**Effect of adding abiraterone to olaparib in human metastatic prostate cancer organoids**

Organoids derived from a metastatic prostate tumour were treated for 24 hours with the PARP inhibitor olaparib either alone or together with abiraterone, an inhibitor of androgen synthesis. Comparing the two isolates the contribution of androgen deprivation in the presence of PARP inhibition. Lowering androgen receptor activity is proposed to reduce homologous recombination capacity.

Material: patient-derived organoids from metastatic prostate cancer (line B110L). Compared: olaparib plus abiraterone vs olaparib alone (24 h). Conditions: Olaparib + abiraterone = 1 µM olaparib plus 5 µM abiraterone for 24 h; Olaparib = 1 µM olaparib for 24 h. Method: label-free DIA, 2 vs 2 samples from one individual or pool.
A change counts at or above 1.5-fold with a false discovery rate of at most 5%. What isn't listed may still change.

Of 6674 proteins tested, 36 were higher and 68 lower in “Olaparib + abiraterone” than in “Olaparib”.

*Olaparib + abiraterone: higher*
HIG1 domain family member 1A, mitochondrial (HIGD1A): 3.9×, 2/2 agree; Mesoderm-specific transcript homolog protein (MEST): 3.3×, 2/2 agree; Protein Shroom1 (SHROOM1): 3×, 2/2 agree; Polymeric immunoglobulin receptor (PIGR): 2.5×, 2/2 agree; Transient receptor potential cation channel subfamily M member 7 (TRPM7): 2.3×, 2/2 agree; Beta-1,3-N-acetylglucosaminyltransferase lunatic fringe (LFNG): 2.3×, 2/2 agree; Inactive rhomboid protein 1 (RHBDF1): 2.2×, 2/2 agree; ATPase inhibitor, mitochondrial (ATP5IF1): 2.1×, 2/2 agree; Ras-related protein Rab-17 (RAB17): 2.1×, 2/2 agree; Methionine aminopeptidase 1D, mitochondrial (METAP1D): 2×, 2/2 agree; DNA mismatch repair protein Msh6 (MSH6): 2×, 2/2 agree; Exophilin-5 (EXPH5): 2×, 2/2 agree; NADH dehydrogenase [ubiquinone] 1 beta subcomplex subunit 1 (NDUFB1): 2×, 2/2 agree; Glutaredoxin-related protein 5, mitochondrial (GLRX5): 1.9×, 2/2 agree; Prostaglandin G/H synthase 2 (PTGS2): 1.9×, 2/2 agree; Sideroflexin-3 (SFXN3): 1.9×, 2/2 agree; Reticulocalbin-2 (RCN2): 1.7×, 2/2 agree; Collagen alpha-1(IV) chain (COL4A1): 1.7×, 2/2 agree; Protein FAM32A (FAM32A): 1.7×, 2/2 agree; FERM domain-containing protein 3 (FRMD3): 1.7×, 2/2 agree; Protein FAM177A1 (FAM177A1): 1.7×, 2/2 agree; Diphosphoinositol polyphosphate phosphohydrolase NUDT4B (NUDT4B/NUDT4): 1.6×, 2/2 agree; ATP synthase F(1) complex subunit delta, mitochondrial (ATP5F1D): 1.6×, 2/2 agree; S-phase kinase-associated protein 1 (SKP1): 1.6×, 2/2 agree; Serpin B7 (SERPINB7): 1.6×, 2/2 agree; Probable N-acetyltransferase 14 (NAT14): 1.6×, 2/2 agree; Matrix Gla protein (MGP): 1.6×, 2/2 agree.
Syntaxin-18 (STX18): 1.6×, 2/2 agree; Reticulocalbin-3 (RCN3): 1.6×, 2/2 agree; Methylenetetrahydrofolate reductase (NADPH) (MTHFR): 1.6×, 2/2 agree; Laminin subunit alpha-1 (LAMA1): 1.6×, 2/2 agree; Nidogen-1 (NID1): 1.6×, 2/2 agree; Barrier-to-autointegration factor (BANF1): 1.6×, 2/2 agree; Mucin-2 (MUC2): 1.5×, 2/2 agree; Laminin subunit gamma-2 (LAMC2): 1.5×, 2/2 agree; Syndecan-4 (SDC4): 1.5×, 2/2 agree.

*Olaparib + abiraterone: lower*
Melanotransferrin (MELTF): 12×, 2/2 agree; EGF domain-specific O-linked N-acetylglucosamine transferase (EOGT): 5.8×, 2/2 agree; Cytochrome c oxidase subunit 5B, mitochondrial (COX5B): 5.4×, 2/2 agree; Fatty acid-binding protein 5 (FABP5): 4.7×, 2/2 agree; F-box/LRR-repeat protein 17 (FBXL17): 4.5×, 2/2 agree; G protein-coupled receptor kinase 6 (GRK6): 2.6×, 2/2 agree; Ubiquitin-conjugating enzyme E2 E1 (UBE2E1/UBE2E2): 2.6×, 2/2 agree; Calmodulin-regulated spectrin-associated protein 1 (CAMSAP1): 2.5×, 2/2 agree; RNA ligase 1 (RLIG1): 2.3×, 2/2 agree; Tyrosine-protein kinase Fer (FER): 2.3×, 2/2 agree; D-dopachrome decarboxylase (DDT): 2.2×, 2/2 agree; Putative heat shock protein HSP 90-beta 4 (HSP90AB4P): 2.2×, 2/2 agree; ADP-ribosylation factor-like protein 6-interacting protein 1 (ARL6IP1): 2.2×, 2/2 agree; Succinate dehydrogenase cytochrome b560 subunit, mitochondrial (SDHC): 2.2×, 2/2 agree; Serine/threonine-protein kinase Nek6 (NEK6): 2.1×, 2/2 agree; RING finger protein 141 (RNF141): 2.1×, 2/2 agree; Transmembrane protein 201 (TMEM201): 2×, 2/2 agree; BOS complex subunit TMEM147 (TMEM147): 2×, 2/2 agree; Growth hormone-regulated TBC protein 1 (GRTP1): 2×, 2/2 agree; Calcineurin subunit B type 1 (PPP3R1): 2×, 2/2 agree; 2-oxoglutarate dehydrogenase-like, mitochondrial (OGDHL): 1.9×, 2/2 agree; SAM and SH3 domain-containing protein 1 (SASH1): 1.9×, 2/2 agree; Small ribosomal subunit protein eS26 (RPS26): 1.9×, 2/2 agree; Xaa-Pro dipeptidase (PEPD): 1.9×, 2/2 agree; Claudin-7 (CLDN7): 1.9×, 2/2 agree; Frizzled-1 (FZD1): 1.9×, 2/2 agree; Zinc finger protein 428 (ZNF428): 1.9×, 2/2 agree; Cell division cycle-associated protein 3 (CDCA3): 1.9×, 2/2 agree; Kallikrein-2 (KLK2): 1.8×, 2/2 agree; Transmembrane protein 256 (TMEM256): 1.8×, 2/2 agree.
CD320 antigen (CD320): 1.8×, 2/2 agree; Programmed cell death protein 2-like (PDCD2L): 1.7×, 2/2 agree; Transcriptional repressor CTCF (CTCF): 1.7×, 2/2 agree; 5'-AMP-activated protein kinase subunit beta-2 (PRKAB2): 1.7×, 2/2 agree; Small kinetochore-associated protein (KNSTRN): 1.7×, 2/2 agree; DAZ-associated protein 1 (DAZAP1): 1.7×, 2/2 agree; UPF0538 protein C2orf76 (C2orf76): 1.7×, 2/2 agree; Large ribosomal subunit protein eL43 (RPL37A): 1.7×, 2/2 agree; Ras-related protein Rab-3B (RAB3B): 1.7×, 2/2 agree; Cyclin-Y (CCNY): 1.7×, 2/2 agree; E3 ubiquitin-protein ligase RAD18 (RAD18): 1.6×, 2/2 agree; Tetraspanin-14 (TSPAN14): 1.6×, 2/2 agree; Zyxin (ZYX): 1.6×, 2/2 agree; SHC-transforming protein 1 (SHC1): 1.6×, 2/2 agree; MARCKS-related protein (MARCKSL1): 1.6×, 2/2 agree; Androgen receptor (AR): 1.6×, 2/2 agree; Dihydrofolate reductase (DHFR): 1.6×, 2/2 agree; Thioredoxin-interacting protein (TXNIP): 1.6×, 2/2 agree; Glucose-6-phosphatase 3 (G6PC3): 1.6×, 2/2 agree; Myc-associated zinc finger protein (MAZ): 1.6×, 2/2 agree; Zinc finger C3HC-type protein 1 (ZC3HC1): 1.6×, 2/2 agree; c-Myc-binding protein (MYCBP): 1.6×, 2/2 agree; DNA dC->dU-editing enzyme APOBEC-3B (APOBEC3B): 1.6×, 2/2 agree; Guanine nucleotide-binding protein-like 3-like protein (GNL3L): 1.6×, 2/2 agree; LIM and senescent cell antigen-like-containing domain protein 1 (LIMS1): 1.6×, 2/2 agree; Brain acid soluble protein 1 (BASP1): 1.6×, 2/2 agree; Filamin-binding LIM protein 1 (FBLIM1): 1.5×, 2/2 agree; Cytoskeleton-associated protein 2 (CKAP2): 1.5×, 2/2 agree; Protein SAAL1 (SAAL1): 1.5×, 2/2 agree; CTD small phosphatase-like protein 2 (CTDSPL2): 1.5×, 2/2 agree.
Dolichyl pyrophosphate Glc1Man9GlcNAc2 alpha-1,3-glucosyltransferase (ALG8): 1.5×, 2/2 agree; Nicotinate-nucleotide pyrophosphorylase [carboxylating] (QPRT): 1.5×, 2/2 agree; Cyclin-dependent kinases regulatory subunit 1 (CKS1B): 1.5×, 2/2 agree; Citron Rho-interacting kinase (CIT): 1.5×, 2/2 agree; Cytosolic Fe-S cluster assembly factor NUBP1 (NUBP1): 1.5×, 2/2 agree; Sterile alpha motif domain-containing protein 9-like (SAMD9L): 1.5×, 2/2 agree; Cysteine and glycine-rich protein 1 (CSRP1): 1.5×, 2/2 agree; All trans-polyprenyl-diphosphate synthase PDSS1 (PDSS1): 1.5×, 2/2 agree.

Melanotransferrin (MELTF) shows the largest drop, and COX5B and FABP5 are also strongly lower. HIGD1A and the mismatch repair protein MSH6 are among the proteins that rise. The organoids come from a single patient, so the response may not generalise.